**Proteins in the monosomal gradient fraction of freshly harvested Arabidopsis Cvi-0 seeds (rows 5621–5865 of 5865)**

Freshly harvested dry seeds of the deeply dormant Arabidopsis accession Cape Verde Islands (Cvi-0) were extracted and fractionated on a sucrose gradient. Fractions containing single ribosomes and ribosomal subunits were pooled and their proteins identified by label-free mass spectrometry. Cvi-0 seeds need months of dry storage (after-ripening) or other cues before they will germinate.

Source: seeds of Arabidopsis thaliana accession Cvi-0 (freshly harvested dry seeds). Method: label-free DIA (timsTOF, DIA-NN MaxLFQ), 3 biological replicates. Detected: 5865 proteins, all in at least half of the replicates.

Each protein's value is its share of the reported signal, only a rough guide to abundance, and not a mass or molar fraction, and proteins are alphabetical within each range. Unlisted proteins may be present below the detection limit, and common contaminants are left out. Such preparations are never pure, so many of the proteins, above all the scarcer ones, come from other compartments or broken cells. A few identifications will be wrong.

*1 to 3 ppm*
ABCB26 (ABC transporter B family member 26, chloroplastic); ABCI10 (ABC transporter I family member 10); ACA1 (Calcium-transporting ATPase 1); ACER (Alkaline ceramidase); ACR5 (ACT domain-containing protein ACR5); AGD4 (ADP-ribosylation factor GTPase-activating protein AGD4); AGD6 (Probable ADP-ribosylation factor GTPase-activating protein AGD6); AGD8 (Probable ADP-ribosylation factor GTPase-activating protein AGD8); ALY2 (THO complex subunit 4B); AMY3 (Alpha-amylase 3, chloroplastic); APC4 (Anaphase-promoting complex subunit 4); APC5 (Anaphase-promoting complex subunit 5); ARI7 (Probable E3 ubiquitin-protein ligase ARI7); ASB1 (Anthranilate synthase beta subunit 1, chloroplastic); At1g05960 (ARM repeat superfamily protein); At1g06200 (Peptidase S24/S26A/S26B/S26C family protein); At1g11050 (Probable receptor-like protein kinase At1g11050); At1g11880 (GPI mannosyltransferase 2); At1g12380 (DUF7963 domain-containing protein); At1g17220 (Translation initiation factor IF-2, chloroplastic); At1g20770 (Vacuolar ATPase assembly protein VMA22); At1g21090 (At1g21090).
At1g26170 (ARM repeat superfamily protein); At1g29220 (Transcriptional regulator family protein); At1g29320 (Transducin/WD40 repeat-like superfamily protein); At1g30300 (At1g30300); At1g32760 (At1g32760); At1g47310 (At1g47310); At1g48930 (Endoglucanase 5); At1g50140 (P-loop containing nucleoside triphosphate hydrolases superfamily protein); At1g50910 (Uncharacterized protein At1g50910); At1g61690 (At1g61690); At1g63850 (BTB/POZ domain-containing protein At1g63850); At1g67690 (Probable thimet oligopeptidase); At1g72090 (Threonylcarbamoyladenosine tRNA methylthiotransferase); At1g75760 (At1g75760); At1g77840 (Probable eukaryotic translation initiation factor 5-2); At2g03140 (Alpha/beta-Hydrolases superfamily protein); At2g05230 (At2g05250/F5G3.15); At2g10950 (BSD domain-containing protein); At2g16250 (Probable LRR receptor-like serine/threonine-protein kinase At2g16250); At2g21440 (Expressed protein); At2g21960 (Expressed protein); At2g22690 (At2g22690).
At2g23890 (HAD-superfamily hydrolase, subfamily IG, 5'-nucleotidase); At2g32000 (DNA topoisomerase 3-beta); At2g41950 (At2g41950/T6D20.26); At2g48100 (RNA exonuclease 4); At3g01400 (ARM repeat superfamily protein); At3g03040 (F-box protein At3g03040); At3g04150 (Putative germin-like protein subfamily 1 member 2); At3g19080 (SWIB complex BAF60b domain-containing protein); At3g24190 (AT3g24190/MUJ8_17); At3g26700 (non-specific serine/threonine protein kinase); At3g44820 (BTB/POZ domain-containing protein At3g44820); At3g47160 (RING/U-box superfamily protein); At3g48250 (Pentatricopeptide repeat-containing protein At3g48250, chloroplastic); At3g51120 (Zinc finger CCCH domain-containing protein 44); At4g10955 (GDSL esterase/lipase At4g10955); At4g14145 (At4g14145); At4g19150 (Ankyrin repeat family protein); At4g24290 (MACPF domain-containing protein At4g24290); At4g25290 (DNA photolyase); At4g27250 (NAD(P)-binding Rossmann-fold superfamily protein); At4g29360 (Glucan endo-1,3-beta-glucosidase 12); At4g31240 (Probable nucleoredoxin 3).
At4g31890 (ARM repeat superfamily protein); At4g32610 (Copper ion binding protein); At4g38120 (ARM repeat superfamily protein); At5g03430; At5g08440 (Transmembrane protein); At5g08500 (Cleft lip and palate associated transmembrane protein-like); At5g10060 (At5g10060); At5g10370 (ATP-dependent RNA helicase DEAH12, chloroplastic); At5g11910 (Alpha/beta-Hydrolases superfamily protein); At5g16940 (Carbon-sulfur lyase); At5g18460 (At5g18460); At5g19580 (Glyoxal oxidase-related protein); At5g24840 (tRNA (guanine-N(7)-)-methyltransferase); At5g26610 (At5g26610); At5g37590 (Tetratricopeptide repeat (TPR)-like superfamily protein); At5g38840 (Kanadaptin-like protein); At5g51140 (RNA pseudouridine synthase 7); At5g65240 (Probable LRR receptor-like serine/threonine-protein kinase At5g65240); At5g65860 (Protein arginine N-methyltransferase 2); ATML1/PDF2 (Homeobox-leucine zipper protein MERISTEM L1); BHLH140 (Transcription factor bHLH140); BPL5 (At5g46870).
BPL6 (RNA-binding (RRM/RBD/RNP motifs) family protein); BPM5 (BTB/POZ and MATH domain-containing protein 5); BRCC36A (At1g80210/F18B13_28); BSK6 (Serine/threonine-protein kinase BSK6); CaMKMT (Calmodulin-lysine N-methyltransferase); CAT4 (Cationic amino acid transporter 4, vacuolar); CCR4-6 (Carbon catabolite repressor protein 4 homolog 6); CDC27B (Cell division cycle protein 27 homolog B); CHLI1 (Magnesium-chelatase subunit ChlI-1, chloroplastic); CIP111 (Calmodulin-interacting protein 111); CPK12 (Calcium-dependent protein kinase 12); CPK28 (Calcium-dependent protein kinase 28); CPK32 (Calcium-dependent protein kinase 32); CYB561D (Probable transmembrane ascorbate ferrireductase 4); CYP21-2 (Peptidyl-prolyl cis-trans isomerase CYP21-2); CYP71B10 (Cytochrome P450 71B10); CYP81F1 (Cytochrome P450 81F1); CYP81K1 (Cytochrome P450, family 81, subfamily K, polypeptide 1); DGD2 (Digalactosyldiacylglycerol synthase 2, chloroplastic); DL4450W (Transmembrane protein); DTX27 (Protein DETOXIFICATION 27); ECT5 (YTH domain-containing family protein).
ENF2 (At1g31410); ENGASE1 (Cytosolic endo-beta-N-acetylglucosaminidase 1); ETR1 (Ethylene receptor 1); F7K15_80 (RING/FYVE/PHD-type zinc finger family protein); FAD6 (Omega-6 fatty acid desaturase, chloroplastic); FAX1 (Protein FATTY ACID EXPORT 1, chloroplastic); FIPS5 (FIP1[V]-like protein); FRS12 (Protein FAR1-RELATED SEQUENCE 12); FTSH7 (ATP-dependent zinc metalloprotease FTSH 7, chloroplastic); GER1 (GDP-L-fucose synthase 1); GGP3 (Gamma-glutamyl peptidase 3); gpmA2 (2,3-bisphosphoglycerate-dependent phosphoglycerate mutase 2); GRH1 (GRR1-like protein 1); GTF2H2 (General transcription factor IIH subunit 2); HAC1 (Histone acetyltransferase HAC1); HDA15 (Histone deacetylase 15); HSPRO2 (Nematode resistance protein-like HSPRO2); HXK3 (Hexokinase-3); IMP4 (Putative U3 small nucleolar ribonucleoprotein); JMJ25 (Lysine-specific demethylase JMJ25); KCS9 (3-ketoacyl-CoA synthase 9); KIN14A (Kinesin-like protein KIN-14A).
LARP1B (La-related protein 1B); LOG8 (Cytokinin riboside 5'-monophosphate phosphoribohydrolase LOG8); LWD1 (WD repeat-containing protein LWD1); M20 (F6A14.21 protein); MAC12.8 (Nuclear factor kappa-B-binding protein); MAGL15 (Alpha/beta-Hydrolases superfamily protein); MAP1B (Methionine aminopeptidase 1B, chloroplastic); MED12 (Mediator of RNA polymerase II transcription subunit 12); MEE40 (Pentatricopeptide repeat-containing protein At3g53700, chloroplastic); MINE1 (Cell division topological specificity factor homolog, chloroplastic); MKD15.6 (C5orf35); MNS4 (Alpha-mannosidase I MNS4); MQB2.27 (DNA-directed RNA polymerase III subunit RPC9); MRE11 (Double-strand break repair protein MRE11); MTERF14 (F8K4.20 protein); MTERF31 (At1g62110); MTERF5 (Transcription termination factor MTERF5, chloroplastic); MXC9.18 (Las1-like family protein); NAC014 (NAC domain-containing protein 14); NDT2 (Nicotinamide adenine dinucleotide transporter 2, mitochondrial); NIFU2 (NifU-like protein 2, chloroplastic); NLP9 (Protein NLP9).
NUP98A (Nuclear pore complex protein NUP98A); OEP40 (Uncharacterized protein At3g57990); OXA1L (Mitochondrial inner membrane protein OXA1-like); P4H12 (Probable prolyl 4-hydroxylase 12); PANK1 (Pantothenate kinase 1); PBL1 (Probable serine/threonine-protein kinase PBL1); PCP1 (WD repeat protein); PIC30 (At2g39210/T16B24.15); PIE1 (Protein PHOTOPERIOD-INDEPENDENT EARLY FLOWERING 1); PMD1 (Peroxisomal and mitochondrial division factor 1); PME7 (Probable pectinesterase/pectinesterase inhibitor 7); POLA2 (DNA polymerase alpha subunit B); POLD3 (DNA polymerase delta subunit 3); PRP18A (Pre-mRNA-splicing factor 18); PURU1 (Formyltetrahydrofolate deformylase 1, mitochondrial); PUX9 (Plant UBX domain-containing protein 9); RABA2B (Ras-related protein RABA2b); RBM25 (RNA-binding motif protein 25); RH52 (DEAD-box ATP-dependent RNA helicase 52); RH7 (DEAD-box ATP-dependent RNA helicase 7); rps5 (Small ribosomal subunit protein uS5c); RRP41 (Exosome complex component RRP41 homolog).
RRP6L3 (Protein RRP6-like 3); RUS1 (Protein root UVB sensitive 1, chloroplastic); RUS3 (Protein root UVB sensitive 3); SAC3B (SAC3 family protein B); SAMTL (Mitochondrial substrate carrier family protein); SBT2.4 (Subtilisin-like protease SBT2.4); SCPL24 (Serine carboxypeptidase 24); SDE3 (Probable RNA helicase SDE3); SF1 (Splicing factor-like protein 1); SH3P2 (SH3 domain-containing protein 2); SMC6B (Structural maintenance of chromosomes protein 6B); SNX3 (Phox (PX) domain-containing protein); SS2 (Starch synthase 2, chloroplastic/amyloplastic); SUD1 (Probable E3 ubiquitin ligase SUD1); SUN2 (SUN domain-containing protein 2); T16K5.150 (AT3g49800/T16K5_150); T16O11.15 (At3g08910); T20K12.100 (AT3g61200/T20K12_100); T20O10_140 (At3g63040); TIM21 (Probable mitochondrial import inner membrane translocase subunit TIM21); TOL9 (TOM1-like protein 9); TOM20-4 (Mitochondrial import receptor subunit TOM20-4).
TRL (polynucleotide adenylyltransferase); TRM9 (tRNA (carboxymethyluridine(34)-5-O)-methyltransferase); TTG1 (Protein TRANSPARENT TESTA GLABRA 1); UGT74E2 (UDP-glycosyltransferase 74E2); UGT75D1 (UDP-glycosyltransferase 75D1); VAMP713 (Vesicle-associated membrane protein 713); VLN1 (Villin-1); VPS32.1 (Vacuolar protein sorting-associated protein 32 homolog 1); VTE7 (Alpha/beta hydrolase domain-containing protein VTE7); XIW1 (Serine-threonine kinase receptor-associated protein); YUP8H12R.36 (Enhancer of polycomb-like protein).

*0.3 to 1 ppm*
APC7 (Anaphase-promoting complex subunit 7); At1g14390 (Probable LRR receptor-like serine/threonine-protein kinase At1g14390); At2g28360 (SIT4 phosphatase-associated family protein); At2g38580 (Mitochondrial ATP synthase D chain-related protein); At3g01560 (Proline-rich receptor-like kinase, putative (DUF1421)); At3g07810 (RNA-binding (RRM/RBD/RNP motifs) family protein); At3g13940 (DNA binding / DNA-directed RNA polymerase); At3g24530 (AAA-type ATPase family protein / ankyrin repeat family protein); At4g30150 (Urb2/Npa2 family protein); At4g38150 (Pentatricopeptide repeat-containing protein At4g38150); At5g10290/At5g65240 (Probable LRR receptor-like serine/threonine-protein kinase At5g10290); At5g11550 (ARM repeat superfamily protein); At5g12320 (Ankyrin repeat family protein); At5g28460 (Pentatricopeptide repeat-containing protein At5g28460); ATHD-1 (Emb|CAB87702.1); AVT3C (Amino acid transporter AVT3C); CBE1 (Chorismate synthase).
CBL9 (Calcineurin B-like protein 9); CPK13 (Calcium-dependent protein kinase 13); DL3800W (OBP33pep like protein); DOT2 (SART-1 family protein DOT2); EMB2759 (At5g63050); GGCT2;3 (Gamma-glutamylcyclotransferase 2-3); ING2 (PHD finger protein ING2); IREH1 (Probable serine/threonine protein kinase IREH1); MOB1A (MOB kinase activator-like 1A); MPC4 (Mitochondrial pyruvate carrier 4); NUDT7 (Nudix hydrolase 7); PAP17 (Purple acid phosphatase 17); SCL14 (Scarecrow-like protein 14); SNS1 (Chromatin modification-like protein); TFIIB1 (Transcription initiation factor IIB-1); UVH1 (DNA repair endonuclease UVH1); WAPL1 (Wings apart-like protein 1).
YAK1 (Dual specificity protein kinase YAK1 homolog).

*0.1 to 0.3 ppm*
CRPK1 (Cold-responsive protein kinase 1): annotated in: cell membrane.